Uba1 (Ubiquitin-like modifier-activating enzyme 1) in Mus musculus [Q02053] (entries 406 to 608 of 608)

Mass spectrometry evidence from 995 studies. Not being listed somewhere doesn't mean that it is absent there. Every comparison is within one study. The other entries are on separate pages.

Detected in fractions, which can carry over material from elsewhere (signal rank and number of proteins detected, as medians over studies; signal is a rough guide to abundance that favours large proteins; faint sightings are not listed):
  cortical cultures, culture medium [#100 of 2500 (1 study)]
  AML12 cells, extracellular vesicles [#33 of 240 (1 study)]
  small intestinal epithelial cells, cytosol [#150 of 4900 (1 study)]
  hippocampus, soluble fraction [#84 of 1500 (1 study)]
  pancreas, soluble fraction [#140 of 4000 (1 study)]
  bone marrow c-Kit+ cells, culture medium [#73 of 1000 (1 study)]
  C2C12 cells, cytoplasm [#200 of 6900 (1 study)]
  small intestine, extracellular vesicles [#77 of 900 (1 study)]
  brain, amyloid plaques [#64 of 610 (1 study)]
  bone marrow neutrophils, neutrophil extracellular traps [#180 of 4600 (1 study)]
  SCLC cells, extracellular vesicles [#120 of 2300 (1 study)]
  cerebral cortex, synaptosomes [#210 of 6400 (2 studies, 130 to 290)]
  brain endothelial cells, culture medium [#120 of 2000 (1 study)]
  intestinal organoids, mitochondria [#140 of 2700 (1 study)]
  TKE2 cells, extracellular vesicles [#94 of 1200 (1 study)]
  4T1 cells, extracellular vesicles [#93 of 1100 (1 study)]
  striatum, synaptosomes [#250 of 7800 (1 study)]
  epiblast stem cells, chromatin [#180 of 4000 (1 study)]
  cerebral cortex, synaptoneurosomes [#210 of 5500 (2 studies, 100 to 320)]
  early differentiated embryonic stem cells, chromatin [#190 of 4200 (1 study)]
  cerebellar neurons, axons [#98 of 1100 (1 study)]
  brain, membranes [#180 of 3700 (4 studies, 110 to 640)]
  frontal cortex, synaptosomes [#160 of 3000 (1 study)]
  liver, cytoplasm [#250 of 6600 (1 study)]
  spinal cord, insoluble fraction [#190 of 3800 (1 study)]
  hepatocytes, culture medium [#110 of 1400 (1 study)]
  lung, soluble fraction [#140 of 1900 (1 study)]
  cytotoxic T cells, extracellular vesicles [#110 of 1100 (2 studies, 70 to 140)]
  T-cell blasts, T-cell immunological synaptosomes [#190 of 3300 (1 study)]
  bone marrow neutrophils, neutrophil extracellular traps (Mus musculus with SFTS virus) [#220 of 4200 (1 study)]
  Melan-A cells, extracellular vesicles [#99 of 830 (1 study)]
  heart left ventricle, soluble fraction [#220 of 3800 (1 study)]
  brain microvessels, microvascular fragments [#350 of 9100 (1 study)]
  iKras PDAC cells, OOPS organic phase [#190 of 2600 (1 study)]
  dental epithelium, cytoplasm [#100 of 790 (1 study)]
  lens, membranes [#67 of 330 (1 study)]
  synaptosomes [#180 of 2300 (2 studies, 160 to 200)]
  bone marrow-derived macrophages, extracellular vesicles [#110 of 830 (1 study)]
  brain, extracellular vesicles [#160 of 1600 (4 studies, 10 to 340)]
  bone marrow-derived macrophages, culture medium [#140 of 1200 (1 study)]
  thymus, ribosomes [#59 of 230 (1 study)]
  hepatic stellate cells, membranes [#250 of 3900 (1 study)]
  spleen, integral membranes [#190 of 2200 (1 study)]
  8661 pancreatic cancer cells, culture medium [#200 of 2600 (1 study)]
  cortical neurons, membranes [#180 of 1900 (1 study)]
  forebrain, integral membranes [#180 of 1900 (1 study)]
  9091 pancreatic cancer cells, culture medium [#210 of 2700 (1 study)]
  hippocampus, synaptosomes [#260 of 3900 (6 studies, 85 to 480)]
  brain and spinal cord, myelin [#280 of 4400 (1 study)]
  embryonic stem cells, acid-extracted histones [#68 of 260 (1 study)]
  lung, insoluble fraction [#190 of 2000 (1 study)]
  urinary bladder, integral membranes [#180 of 1800 (1 study)]
  retina, membranes [#220 of 2600 (2 studies, 83 to 360)]
  primary neurons, culture medium [#94 of 470 (1 study)]
  lung, extracellular vesicles [#270 of 3600 (1 study)]
  C2C12 cells, extracellular vesicles [#100 of 540 (1 study)]
  brain, synaptosomes [#190 of 1800 (1 study)]
  brain, ribosomes [#84 of 340 (1 study)]
  MC38 cells, culture medium [#200 of 1800 (1 study)]
  T cells, extracellular vesicles [#120 of 620 (1 study)]
  brain, mitochondria [#230 of 2400 (3 studies, 220 to 440)]
  cerebellum, synaptic membranes [#260 of 3000 (1 study)]
  cancer-associated fibroblasts, culture medium [#280 of 3400 (1 study)]
  gonadal white adipocytes, culture medium [#400 of 6900 (1 study)]
  cerebral cortex, synaptic fraction [#200 of 1700 (1 study)]
  C2C12 myotubes, culture medium [#180 of 1200 (1 study)]
  testis, 80S ribosomes [#190 of 1400 (1 study)]
  iKras PDAC cells, RNA-bound proteins (OOPS interface) [#250 of 2200 (1 study)]
  cytotoxic T cells, culture medium [#170 of 1000 (1 study)]
  embryonic stem cells, cell surface [#170 of 1000 (1 study)]
  liver, extracellular vesicles [#200 of 1400 (1 study)]
  reprogrammed hepatocytes, culture medium [#230 of 1700 (1 study)]
  mast cell intracellular traps, secretome [#120 of 440 (1 study)]
  stem cells, chromatin [#390 of 4300 (1 study)]
  lung, integral membranes [#280 of 2200 (1 study)]
  Neuro-2a cells, soluble fraction [#220 of 1300 (1 study)]
  Tm1 cells, culture medium [#190 of 940 (1 study)]
  hippocampus, plaque penumbra 2 [#130 of 440 (1 study)]
  67NR cells, extracellular vesicles [#140 of 510 (1 study)]
  induced regulatory T cells, cell surface [#310 of 2400 (1 study)]
  cultured cancer cell lines, extracellular vesicles [#240 of 1400 (1 study)]
  skeletal muscle, soluble fraction [#360 of 3100 (1 study)]
  hippocampus, synaptic membranes [#350 of 2900 (1 study)]
  lung, nuclear extract [#570 of 7400 (1 study)]
  skeletal muscle, myofibrillar fraction [#220 of 1100 (1 study)]
  prefrontal cortex, synaptic membranes [#370 of 3100 (1 study)]
  B16-F1 cells, extracellular vesicles [#260 of 1500 (1 study)]
  Renca cells, extracellular vesicles [#210 of 840 (1 study)]
  hippocampus, P2 membrane fraction [#380 of 2900 (1 study)]
  embryonic stem cells, chromatin [#460 of 3900 (4 studies, 190 to 1200)]
  striatum, extracellular vesicles [#210 of 790 (1 study)]
  striatum, crude synaptosomes [#220 of 830 (1 study)]
  RAW264.7 cells, culture medium [#200 of 680 (1 study)]
  dental epithelium, nucleus [#340 of 2000 (1 study)]
  bone marrow, membranes [#710 of 8500 (1 study)]
  striatum, synaptic membranes [#400 of 2700 (2 studies, 400 to 410)]
  striatum, synaptic mitochondria [#260 of 1000 (1 study)]
  GT1-7 cells, light organelle pellet [#480 of 3500 (1 study)]
  inferior colliculus, synaptosome-enriched P2 fraction [#580 of 4700 (1 study)]
  Melan-a cells, culture medium [#250 of 850 (1 study)]
  B16-F1R2 cells, extracellular vesicles [#340 of 1500 (1 study)]
  heart, membranes [#540 of 3800 (2 studies, 290 to 790)]
  3T3-J2 fibroblasts, culture medium [#290 of 1100 (1 study)]
  liver, membranes [#550 of 3500 (1 study)]
  liver, extracellular matrix [#500 of 2800 (1 study)]
  embryonic fibroblasts, culture medium [#450 of 2300 (2 studies, 240 to 650)]
  B16-F10 cells, extracellular vesicles [#360 of 1400 (2 studies, 340 to 380)]
  GT1-7 cells, mitochondria [#580 of 3400 (1 study)]
  E0771 LM2 cells, plasma membrane [#570 of 3300 (1 study)]
  embryonic stem cells, nucleus [#740 of 5400 (2 studies, 25 to 1400)]
  embryonic stem cells, nuclear extract [#540 of 2700 (1 study)]
  heart, decellularized extracellular matrix [#570 of 2600 (1 study)]
  brain, myelin [#460 of 1600 (1 study)]
  embryonic stem cells, mitotic chromosomes [#710 of 3100 (1 study)]
  brown adipose tissue, mitochondria [#860 of 4300 (1 study)]
  tail tendon, soluble fraction [#690 of 2600 (1 study)]
  mesothelial cells, membranes [#1100 of 6000 (1 study)]
  primary hepatocytes, culture medium [#800 of 2900 (1 study)]
  pluripotent stem cells, chromatin [#1100 of 5600 (1 study)]
  brain, nucleus [#850 of 3100 (1 study)]
  heart, mitochondria [#850 of 3000 (1 study)]
  small intestinal epithelial cells, membranes [#1300 of 6400 (1 study)]
  liver, nuclear extract [#1400 of 6500 (1 study)]
  kidney, nuclear extract [#1500 of 7200 (1 study)]
  C2C12 cells, nucleus [#1400 of 5800 (1 study)]

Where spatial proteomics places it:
  cytosol [E14TG2a cells, RAW264.7 cells]

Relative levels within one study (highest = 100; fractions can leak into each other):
  brain 100, liver 63, kidney 48
  thymus 100, spleen 92, lung 29, kidney 13
  brain 100, liver 65, kidney 52
  brain 100, bone marrow 75, spleen 65, gonadal adipose tissue 64, down to small intestine 29
  fractions of neural stem cells: cytosol 100, whole 55, nucleus 8
  fractions of 4T1 cells: small extracellular vesicles 100, large extracellular vesicles 98, 2800 g pellet 54, blebbisomes 51, down to motile vesicles 31

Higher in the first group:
  secreted proteins in concentrated culture supernatant of mouse 9091 pancreatic cancer cells | trametinib plus nintedanib (3 days) vs untreated | 1.6-fold (n=3)
  mouse embryonic fibroblasts and early iPSC colonies during reprogramming with Yamanaka factors | day 3 vs day 0 of reprogramming, wild-type | 1.9-fold (n=3)
  mouse embryonic fibroblasts and early iPSC colonies during reprogramming with Yamanaka factors | day 3 vs day 0 of reprogramming, CYLD-deficient | 1.8-fold (n=3)
  liver of LAP-tTA/tetO-MYC mice | MYC-driven hepatocellular carcinoma (MYC on) vs normal liver (MYC off) | 2.2-fold (n=9)
  liver of adult C57BL/6 mice | NRF1 knockout vs control | 1.5-fold (n=12)
  mouse macrophages in culture | Neisseria OMVs (50 µg/mL, 24 h) vs PBS | 1.8-fold (n=3)
  primary hepatocytes isolated from liver of adult male C57BL/6NTac mice and 2D-cultured vs liver of adult male C57BL/6NTac mice | 24 h 2D culture of primary hepatocytes vs whole liver | 2.4-fold (n=8)
  sorted male germ cells from mouse testis | round spermatids vs late diplotene spermatocytes | 1.7-fold (n=3)

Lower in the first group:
  conditioned medium of lethally irradiated mouse 3T3-J2 fibroblast feeder cells | low-quality vs standard-quality feeder layer, medium at 16 h | 1.7-fold (n=3)
  B cells purified from lymph nodes of adult C57BL/6 mice | anti-CD40 + IL-4 (40 h) vs naive | 1.5-fold (n=3)
  decellularized extracellular matrix of colon from mice | DSS colitis day 80 vs healthy | 3.5-fold (n=5)
  EpCAM+ colonic epithelial cells sorted from distal colon of C57BL/6 mice | wild-type C. rodentium-attached cells (6 dpi) vs uninfected | 1.4-fold (n=3)
  EpCAM+ colonic epithelial cells sorted from distal colon of C57BL/6 mice | CRM12 C. rodentium-attached cells (6 dpi) vs uninfected | 1.6-fold (n=3)
  mouse embryonic fibroblasts and early iPSC colonies during reprogramming with Yamanaka factors | CYLD-deficient vs wild-type, day 4 of reprogramming | 1.7-fold (n=3)
  female 1.8 XX mouse embryonic stem cells | XO vs XX wild type | 1.6-fold (n=6)
  intestinal epithelial cells isolated from the colon of mice | wild-type Citrobacter rodentium infection vs uninfected | 1.3-fold (n=2)
  mouse embryonic fibroblast (MEF) cells | osmotic stress (sucrose 450 mosm/L, 24 h) vs control medium, both Bpgm knockdown | 1.5-fold (n=5)
  sorted male germ cells from mouse testis | zygotene vs leptotene spermatocytes | 1.6-fold (n=3)

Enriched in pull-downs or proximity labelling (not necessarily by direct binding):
  affinity pull-downs from cultured mouse cells | TUBA4A pull-down vs GFP alone | 2-fold (n=8)
  streptavidin pull-downs of biotin-tetrazine clicked proteins from mouse DC2.4 dendritic cells | 10 µM sterculic acid vs vehicle, no LPS | 2.1-fold (n=3)
  acyl-biotin exchange pull-downs from immortalized mouse bone marrow-derived macrophages | hydroxylamine-treated vs no-hydroxylamine control, untreated cells | 3.6-fold (n=3)
  acyl-biotin exchange pull-downs from immortalized mouse bone marrow-derived macrophages | hydroxylamine-treated vs no-hydroxylamine control, LPS-stimulated cells | 3.9-fold (n=3)
  streptavidin pull-downs from mouse N2a cells stably expressing myc-APEX2-CCNF | APEX2-CCNF biotinylation with biotin-phenol vs without biotin-phenol | 3.1-fold (n=3)
  streptavidin pull-downs from ventral midbrain of adult mice with APEX2 expressed in dopaminergic neurons | APEX2 labeling vs APEX2-negative control | 3.7-fold (n=4)

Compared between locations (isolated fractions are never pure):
  extracellular vesicles from mouse 4T1 breast cancer cells | MoVes vs small EVs | 2.8-fold lower (n=3)
  extracellular vesicles from mouse 4T1 breast cancer cells | MoVes vs large EVs | 3.6-fold lower (n=3)
  Mus musculus | brain capillary fraction vs whole brain lysate | 8.2-fold lower (n=4)
  Mus musculus | isolated brain endothelial cells vs full brain tissue | 2.3-fold lower (n=4)
  Mus musculus | GFP-positive interneurons vs GFP-negative cells, both from sham mice | 1.6-fold higher (n=6)
  Mus musculus | kidney vs brain | 2.1-fold lower (n=2)
  Mus musculus | kidney vs brain | 2-fold lower (n=2)
  Mus musculus | liver vs brain | 1.6-fold lower (n=2)
  Mus musculus | lung vs kidney | 1.9-fold higher (n=3)
  Mus musculus membranes | lung vs liver | 1.5-fold lower (n=3)
  mouse neural stem cells | nucleus vs whole cell input | 6.7-fold lower (n=4)
  mouse neural stem cells | nucleus vs cytosol | 12-fold lower (n=4)
  Mus musculus T-cell blasts | exosomes vs parental cell lysate | 4.4-fold higher (n=3)

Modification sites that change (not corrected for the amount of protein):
  S13 phosphorylation (Q02053): mouse 3T3-L1 adipocytes differentiated in culture | insulin (100 nM, 10 min) vs no insulin, in control cells | 1.6-fold higher (n=6)
  S13 phosphorylation (Q02053): mouse 3T3-L1 adipocytes differentiated in culture | insulin (100 nM, 10 min) vs no insulin, in MPQ-treated cells | 1.7-fold higher (n=4)
  S13 phosphorylation (Q02053): mouse 3T3-L1 adipocytes differentiated in culture | insulin (100 nM, 10 min) vs no insulin, in antimycin A-treated cells | 1.5-fold higher (n=4)
  S13 phosphorylation (Q02053): mouse 3T3-L1 adipocytes differentiated in culture | chronic insulin vs untreated, both insulin-stimulated | 2.6-fold lower (n=4)
  S21 phosphorylation (Q02053): ULK1/ULK2 double knockout mouse embryonic fibroblasts | HBSS starvation (1 h) vs fed DMEM, in ULK1-re-expressing cells | 1.7-fold higher (n=5)
  S21 phosphorylation (Q02053): mouse NMuMG mammary epithelial cells stably expressing the indicated construct | Fgfr2 lacking exon 18 overexpression vs GFP | 1.6-fold higher (n=4)
  S24 phosphorylation (Q02053): ULK1/ULK2 double knockout mouse embryonic fibroblasts | HBSS starvation (1 h) vs fed DMEM, in ULK1-re-expressing cells | 1.6-fold higher (n=5)
  S369 phosphorylation (Q02053): hippocampus of adult male C57BL/6N mice | pilocarpine-induced status epilepticus vs mock treatment, both 24 h after, diazepam given to both | 2.1-fold higher (n=4)
  S377 phosphorylation (Q02053): cortex of 4-6 week-old mice | TrkC D240A;D242A knock-in vs wild type | 1.4-fold lower (n=4)
  S377 phosphorylation (Q02053): hippocampus of adult male C57BL/6N mice | pilocarpine-induced status epilepticus vs mock treatment, both 24 h after, diazepam given to both | 1.5-fold higher (n=4)
  S377 phosphorylation (Q02053): quiescent primary lung fibroblasts from mice, grown to confluence in culture | 32 °C vs 37 °C, both in 350 mOsm/l medium | 1.9-fold higher (n=2)
  S46 phosphorylation (Q02053): hippocampus of adult male C57BL/6N mice | pilocarpine-induced status epilepticus vs mock treatment, both 4 h after, diazepam given to both | 1.5-fold higher (n=4)
  S46 phosphorylation (Q02053): mouse NMuMG mammary epithelial cells stably expressing the indicated construct | Fgfr2 lacking exon 18 overexpression vs GFP | 2.5-fold higher (n=4)
  S46 phosphorylation (Q02053): mouse NMuMG mammary epithelial cells stably expressing the indicated construct | Fgfr2 lacking exon 18 vs full-length Fgfr2 | 1.9-fold higher (n=4)
  S46 phosphorylation (Q02053): mouse NMuMG mammary epithelial cells stably expressing the indicated construct | Fgfr2 lacking exon 18 fused to Bicc1 vs full-length Fgfr2 fused to Bicc1 | 1.7-fold higher (n=3)
  S810 phosphorylation (Q02053): mouse 3T3-L1 adipocytes differentiated in culture | dexamethasone vs untreated, both unstimulated | 2-fold lower (n=4)
  S810 phosphorylation (Q02053): mouse 3T3-L1 adipocytes differentiated in culture | TNF vs untreated, both unstimulated | 2.5-fold lower (n=4)
  S810 phosphorylation (Q02053): quiescent primary lung fibroblasts from mice, grown to confluence in culture | 450 mOsm/l medium vs 350 mOsm/l control, both at 37 °C | 1.5-fold higher (n=2)
  S816 phosphorylation (Q02053): ULK1/ULK2 double knockout mouse embryonic fibroblasts | HBSS starvation (1 h) vs fed DMEM, in ULK1-re-expressing cells | 1.7-fold lower (n=5)
  S816 phosphorylation (Q02053): hippocampus of adult male C57BL/6N mice | pilocarpine-induced status epilepticus vs mock treatment, both 4 h after, diazepam given to both | 1.6-fold higher (n=4)
  S835 phosphorylation (Q02053): mouse Ba/F3 pro-B cells expressing JAK2 | EPO vs untreated, wild-type JAK2 | quantified only in WT untreated (n=4)
  S835 phosphorylation (Q02053): mouse Ba/F3 pro-B cells expressing JAK2 | ruxolitinib and EPO vs EPO alone, wild-type JAK2 | quantified only in WT RUX+EPO (n=4)
  S835 phosphorylation (Q02053): mouse Ba/F3 cells expressing FLT3-ITD with the insertion in the juxtamembrane domain | quizartinib (24 h) vs untreated | 1.8-fold higher (n=4)
  S835 phosphorylation (Q02053): ULK1/ULK2 double knockout mouse embryonic fibroblasts | HBSS starvation (1 h) vs fed DMEM, in ULK1-re-expressing cells | 1.8-fold higher (n=5)
  S835 phosphorylation (Q02053): quiescent primary lung fibroblasts from mice, grown to confluence in culture | 32 °C vs 37 °C, both in 350 mOsm/l medium | 2.5-fold lower (n=2)
  S835 phosphorylation (Q02053): mouse NIH3T3 cell clones stably expressing human Erk1 | day 3 vs day 1 after plating, Erk1 R84H | 2.1-fold higher (n=3)
  T800 phosphorylation (Q02053): Erk1-knockout, Erk2-null mouse embryonic stem cells expressing analogue-sensitive Erk2 Q103A and inducible cRAF-ErT2 | 4OHT induction of cRAF-ErT2 (2 h) vs non-induced, both with DMSO | 2.6-fold higher (n=3)
  T800 phosphorylation (Q02053): Erk1-knockout, Erk2-null mouse embryonic stem cells expressing analogue-sensitive Erk2 Q103A and inducible cRAF-ErT2 | 1-NM-PP1 vs DMSO pretreatment, both with 4OHT induction | 1.7-fold lower (n=3)
  Y273 phosphotyrosine (Q02053): mouse NMuMG mammary epithelial cells stably expressing the indicated construct | Fgfr2 lacking exon 18 vs full-length Fgfr2 | quantified only in Fgfr2-dE18 (n=3)
  Y542 phosphotyrosine (Q02053): mouse NMuMG mammary epithelial cells stably expressing the indicated construct | Fgfr2 lacking exon 18 vs full-length Fgfr2 | 1.8-fold higher (n=3)
  Y55 phosphotyrosine (Q02053): mouse NMuMG mammary epithelial cells stably expressing the indicated construct | Fgfr2 lacking exon 18 vs full-length Fgfr2 | 1.6-fold higher (n=3)
  Y60 phosphotyrosine (Q02053): mouse NMuMG mammary epithelial cells stably expressing the indicated construct | Fgfr2 lacking exon 18 vs full-length Fgfr2 | 2.3-fold higher (n=3)
  Y873 phosphotyrosine (Q02053): mouse NMuMG mammary epithelial cells stably expressing the indicated construct | Fgfr2 lacking exon 18 vs full-length Fgfr2 | 1.7-fold higher (n=3)